**Mus musculus Gpat3, Glycerol-3-phosphate acyltransferase 3**

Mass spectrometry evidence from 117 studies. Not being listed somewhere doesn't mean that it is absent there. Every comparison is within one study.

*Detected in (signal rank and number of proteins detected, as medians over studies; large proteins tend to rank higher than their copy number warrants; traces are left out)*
* gonadal adipose tissue  #440 of 6400 (1 study)
* intestinal crypt (Paneth cell-enriched)  #320 of 1000 (1 study)
* gonadal white adipocytes  #1100 of 7600 (1 study)
* small intestine epithelium  #1100 of 4200 (2 studies)
* intestinal villus  #540 of 1000 (1 study)
* subcutaneous white adipose tissue  #1400 of 6100 (3 studies, 590 to 1600)
* epididymal white adipose tissue  #1400 of 5500 (4 studies, 860 to 2500)
* subcutaneous adipose tissue  #1500 of 6200 (2 studies, 1200 to 1900)
* 3T3-L1 adipocytes  #910 of 2200 (1 study)
* ileum  #1700 of 6100 (1 study)
* visceral adipose tissue  #1800 of 6300 (2 studies, 1500 to 2200)
* adipose tissue  #2000 of 6500 (1 study)
* small intestine  #2000 of 6000 (2 studies, 1500 to 2500)
* bone marrow pro/pre-B cells  #2000 of 4200 (1 study)
* blastocyst  #2100 of 4300 (4 studies, 1100 to 3300)
* brown adipose tissue  #2600 of 6000 (5 studies, 1700 to 3900)
* intestinal crypts  #2100 of 3800 (2 studies, 2000 to 2200)
* quadriceps muscle  #2300 of 4000 (1 study)
* heart left ventricle  #2600 of 5000 (3 studies, 2600 to 2800)
* kidney tubules  #3000 of 6100 (2 studies, 2900 to 3000)
* cardiomyocytes  #2900 of 5800 (2 studies, 2000 to 3800)
* sciatic nerve  #3200 of 6700 (2 studies, 2800 to 3500)
* lung neutrophils  #2600 of 4200 (1 study)
* liver  #3100 of 6000 (21 studies, middle half 2600 to 3600)
* heart  #2800 of 4900 (8 studies, middle half 2600 to 3100)
* mini-oocytes  #3200 of 6000 (1 study)
* soleus muscle  #2800 of 4700 (2 studies, 2600 to 3000)
* embryonic fibroblasts  #3600 of 7300 (4 studies, 2400 to 4400)
* alveolar macrophages  #2700 of 4000 (1 study)
* large intestine  #3700 of 7300 (1 study)
* spleen B cells  #3300 of 5900 (2 studies, 3200 to 3400)
* diaphragm  #3400 of 6100 (1 study)
* left ventricle  #3100 of 5000 (2 studies, 2900 to 3200)
* morula  #2900 of 4300 (2 studies, 2300 to 3500)
* spinal cord macrophages  #4000 of 8400 (1 study)
* proximal colon  #3400 of 5900 (1 study)
* jejunum  #3300 of 5400 (3 studies, 2000 to 3600)
* Neuro-2a cells  #3900 of 7200 (2 studies, 3000 to 4700)
* stomach  #3800 of 7100 (1 study)
* hepatocytes  #3900 of 7100 (2 studies, 3800 to 4000)
* intestinal epithelial cells  #4100 of 7300 (1 study)
* dorsal root ganglion  #4500 of 8800 (2 studies, 3200 to 5800)
* colon epithelial cells  #4300 of 7300 (2 studies, 4000 to 4700)
* skeletal muscle  #4100 of 6600 (2 studies, 2700 to 5600)
* LM3 cells  #3900 of 5800 (1 study)
* kidney  #4500 of 7400 (5 studies, 3900 to 6400)
* NIH-3T3 cells  #4500 of 6800 (1 study)
* colon epithelium (Mus musculus with Citrobacter rodentium)  #4400 of 6300 (1 study)
* hepatoma cells  #5500 of 8600 (1 study)
* mammary xenograft tumor (Homo sapiens with Mus musculus)  #5500 of 8300 (1 study)
* brain  #5800 of 9000 (2 studies, 5000 to 6500)
* glomeruli  #6000 of 9700 (1 study)
* testis  #5700 of 8400 (1 study)

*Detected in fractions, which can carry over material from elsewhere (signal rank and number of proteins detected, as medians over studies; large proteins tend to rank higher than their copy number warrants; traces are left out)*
* intestine, integral membranes  #230 of 1900 (1 study)
* adipocytes, extracellular vesicles  #370 of 1800 (1 study)
* gonadal white adipocytes, culture medium  #1500 of 6900 (1 study)

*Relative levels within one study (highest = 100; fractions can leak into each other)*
* gonadal adipose tissue 100, subcutaneous white adipose tissue 72, small intestine 20, liver 12, down to lung 4
* sciatic nerve 100, dorsal spinal cord 95, dorsal root ganglion 82
* fractions of 4T1 cells: 2800 g pellet 100, blebbisomes 56, large extracellular vesicles 45, motile vesicles 32, down to small extracellular vesicles 6

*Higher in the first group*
* blastocyst vs full-grown oocyte, in blastocysts from C57BL/6J female x PWK/PhJ male mice, cultured in vitro from 8-cell embryos vs full-grown oocytes of C57BL/6J female mice: quantified only in Blastocyst (n=2)
* leukemia with heterozygous mutant IL7R vs control pro/pre-B cells, in sorted CD45-intermediate B220-intermediate IgM-negative pro- and pre-B cell precursors from bone marrow of mice: 1.8x (n=3)
* high-fat diet vs normal chow diet, in interscapular brown adipose tissue of mice: 2.3x (n=4)
* 24 h starvation vs untreated, in cultured Kras-driven mouse cancer cells (PMXS vector control line): 1.3x (n=3)
* FOXK1 overexpression vs empty vector, non-stimulated, in primary CD4+ T cells from mice transduced with a Foxk1 vector vs primary CD4+ T cells from mice transduced with an empty vector: 2.3x (n=4)
* FOXK1 overexpression vs empty vector, both activated with CD3/CD28 for 24 h, in primary CD4+ T cells from mice transduced with a Foxk1 vector vs primary CD4+ T cells from mice transduced with an empty vector: 1.5x (n=4)
* FOXK1 overexpression vs empty vector, both activated with CD3/CD28 for 48 h, in primary CD4+ T cells from mice transduced with a Foxk1 vector vs primary CD4+ T cells from mice transduced with an empty vector: 1.8x (n=4)
* wild-type C. rodentium-attached cells (6 dpi) vs uninfected, in EpCAM+ colonic epithelial cells sorted from distal colon of C57BL/6 mice: 1.7x (n=3)
* CRM12 C. rodentium-attached cells (6 dpi) vs uninfected, in EpCAM+ colonic epithelial cells sorted from distal colon of C57BL/6 mice: 1.9x (n=3)
* C. rodentium-attached vs non-attached cells, wild-type infection at 6 dpi, in EpCAM+ colonic epithelial cells sorted from distal colon of C57BL/6 mice: 1.6x (n=3)
* C. rodentium-attached vs non-attached cells, CRM12 infection at 6 dpi, in EpCAM+ colonic epithelial cells sorted from distal colon of C57BL/6 mice: 1.8x (n=3)
* Elp3 knockout vs control, both DMSO, in mouse EPP2 pancreatic cancer cells with doxycycline-induced Cas9: 1.7x (n=5)
* Ctu1 knockout vs control, both with 50 nM rapamycin, in mouse EPP2 pancreatic cancer cells with doxycycline-induced Cas9: 2.5x (n=5)
* Elp3 knockout vs control, both with 50 nM rapamycin, in mouse EPP2 pancreatic cancer cells with doxycycline-induced Cas9: 3x (n=5)
* 50 nM rapamycin (40 h) vs DMSO in Ctu1 knockout cells, in mouse EPP2 pancreatic cancer cells with doxycycline-induced Cas9: 1.9x (n=5)
* 50 nM rapamycin (40 h) vs DMSO in Elp3 knockout cells, in mouse EPP2 pancreatic cancer cells with doxycycline-induced Cas9: 1.6x (n=5)
* Lrrc58 siRNA A vs scramble siRNA, in primary hepatocytes isolated from mouse liver, cultured: 1.5x (n=5)
* high-fat diet-induced obesity vs chow-fed control, in inguinal white adipose tissue of adult male C57BL/6J mice: 1.6x (n=5)
* differentiated enterocyte-like state (Wnt inhibition with IWP-2) vs crypt-like state (Wnt stimulation with CHIR99021), in mini-gut organoids grown from mouse Lgr5+ intestinal stem cells in Matrigel: 13x (n=3)
* differentiated (Wnt inhibition, IWP-2) vs crypt-like (Wnt stimulation, CHIR99021), in mini-gut organoids grown in Matrigel from mouse Lgr5+ intestinal stem cells: 11x (n=3)
* ischemia-reperfusion injury vs sham, both on control diet, in kidney of male mice: 2.1x (n=3)
* ischemia-reperfusion injury vs sham, both on methionine-deprived diet, in kidney of male mice: 1.5x (n=3)
* CDAHFD vs regular chow, in liver of mice: 3.4x (n=6)
* CCl4 vs olive oil control, in liver of male C57BL/6 mice: 2.4x (n=3)
* IMT vs vehicle, both on a high-fat diet, in liver tissue of adult male C57BL/6N mice on a high-fat diet: 5.1x (n=3)
* lanifibranor (30 mg/kg, 21 days) vs vehicle, in liver of female Lal-/- (lysosomal acid lipase-deficient) mice: 3.2x (n=4)
* liver-specific Lonp1 knockout vs wild type, in liver of mice: 2.1x (n=3)
* high-fat diet vs normal chow diet, in liver of mice: 3.2x (n=8)
* 4F mini-oocytes (day 21) vs in vivo fully grown oocytes, in oocyte-like cells (mini-oocytes) induced in culture from mouse embryonic stem cells vs fully grown oocytes collected from ovaries of mice: 2.7x (n=3)
* 8F mini-oocytes (day 21) vs in vivo fully grown oocytes, in oocyte-like cells (mini-oocytes) induced in culture from mouse embryonic stem cells vs fully grown oocytes collected from ovaries of mice: 3.1x (n=3)
* morula vs 8-cell embryo, in mouse oocytes and preimplantation embryos: 1.8x (n=3)
* 14-week-old vs 4-week-old females, in sciatic nerve of C57BL/6J mice: 1.8x (n=3)
* pathogenic Th2 (TSLP + anti-GITR) vs classical Th2 polarisation, in HDAC1 knockout cells, in in vitro polarised CD4+ T cells from spleen and lymph nodes of mice: 1.6x (n=4)

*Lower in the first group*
* Lactobacillus reuteri lysate vs untreated, day 8 of differentiation, in 3T3-L1 adipocytes differentiated in culture: 3.6x (n=4)
* obese vs lean mice, ultracentrifugation-isolated AdEVs, in adipocyte-derived extracellular vesicles from epididymal white adipose tissue of male C57BL/6J mice, isolated by ultracentrifugation: 1.9x (n=4)
* obese vs lean mice, SEC-isolated AdEVs, in adipocyte-derived extracellular vesicles from epididymal white adipose tissue of male C57BL/6J mice, isolated by size-exclusion chromatography: 1.6x (n=4)
* LPS + IL-4 stimulation vs naive, in primary B cells from mouse lymph nodes, activated in culture: quantified only in naive (n=3)
* LPS and IL-4 (24 h) vs naive, in CD19+ B cells sorted from lymph nodes of adult C57BL/6 mice: 3.9x (n=3)
* anti-CD40 (40 h) vs naive, in B cells purified from lymph nodes of adult C57BL/6 mice: 6x (n=3)
* anti-CD40 + IL-4 (40 h) vs naive, in B cells purified from lymph nodes of adult C57BL/6 mice: 4.8x (n=3)
* anti-IgM (40 h) vs naive, in B cells purified from lymph nodes of adult C57BL/6 mice: 14x (n=3)
* anti-IgM + anti-CD40 (40 h) vs naive, in B cells purified from lymph nodes of adult C57BL/6 mice: 12x (n=3); this study has 2 more such comparisons
* 8 weeks high-fat diet vs 8 weeks regular chow, in epididymal visceral white adipose tissue of mice: 2.9x (n=5)
* 4 weeks high-fat diet then 4 weeks chow vs 8 weeks regular chow, in epididymal visceral white adipose tissue of mice: 4.7x (n=5)
* medium from Atg7 knockout adipocytes vs medium from wild type adipocytes, both on high-fat diet, in medium conditioned for 24 h by gonadal white adipose tissue adipocytes from high-fat-diet-fed mice: 3x (n=4)
* NPLC0393 vs no NPLC0393, both with CCl4, in liver of male C57BL/6 mice: 1.6x (n=3)
* Pkp2 conditional knockout vs control, in right ventricle of mice: 1.4x (n=5)
* chronic hypoxia vs standard chow diet (normoxia), in right ventricle of adult mice: 1.6x (n=4)

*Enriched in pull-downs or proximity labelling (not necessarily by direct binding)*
* PSD95 intrabody-TurboID vs control TurboID, AppNL-G-F mice, 6 months, in biotinylated proteins captured from hippocampal CA1 pyramidal neurons of mice: quantified only in APP 6m PSD95 (n=4)

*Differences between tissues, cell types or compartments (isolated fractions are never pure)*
* villi vs crypts, both pair-fed, in Mus musculus: 3.3x higher (n=7)
* epithelial cell-enriched fraction vs whole jejunum tissue, in Mus musculus: 1.9x higher (n=9)

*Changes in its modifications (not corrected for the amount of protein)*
* S432 phosphorylation (Q8C0N2): chronic insulin vs untreated, both insulin-stimulated, in mouse 3T3-L1 adipocytes differentiated in culture: 2x lower (n=4)
* S432 phosphorylation (Q8C0N2): dexamethasone vs untreated, both insulin-stimulated, in mouse 3T3-L1 adipocytes differentiated in culture: 4.8x lower (n=4)
* S432 phosphorylation (Q8C0N2): TNF vs untreated, both insulin-stimulated, in mouse 3T3-L1 adipocytes differentiated in culture: 2.5x lower (n=4)
* S432 phosphorylation (Q8C0N2): dexamethasone vs untreated, both unstimulated, in mouse 3T3-L1 adipocytes differentiated in culture: 11x lower (n=4)
* S432 phosphorylation (Q8C0N2): TNF vs untreated, both unstimulated, in mouse 3T3-L1 adipocytes differentiated in culture: 4.3x lower (n=4)
* S68 phosphorylation (Q8C0N2): chronic insulin vs untreated, both insulin-stimulated, in mouse 3T3-L1 adipocytes differentiated in culture: 5x lower (n=4)
* S68 phosphorylation (Q8C0N2): TNF vs untreated, both insulin-stimulated, in mouse 3T3-L1 adipocytes differentiated in culture: 1.6x lower (n=4)
* S68 phosphorylation (Q8C0N2): antimycin A vs untreated, both insulin-stimulated, in mouse 3T3-L1 adipocytes differentiated in culture: 16x higher (n=4)
* S68 phosphorylation (Q8C0N2): chronic insulin vs untreated, both unstimulated, in mouse 3T3-L1 adipocytes differentiated in culture: 3.6x lower (n=4); this study has 2 more such comparisons
* S68 phosphorylation (Q8C0N2): enalapril and metoprolol vs saline, in sham-operated mice, in left ventricle tissue of adult mice: 4x lower (n=6)
* S68 phosphorylation (Q8C0N2): hepatocyte Lkb1 knockout vs wild type, fasted, in liver of adult male fasted mice with inducible hepatocyte-specific Lkb1 deletion or Cre-negative Lkb1 flox littermate controls: 5.7x lower (n=4)
* S77 phosphorylation (Q8C0N2): dexamethasone vs untreated, both insulin-stimulated, in mouse 3T3-L1 adipocytes differentiated in culture: 2.9x lower (n=4)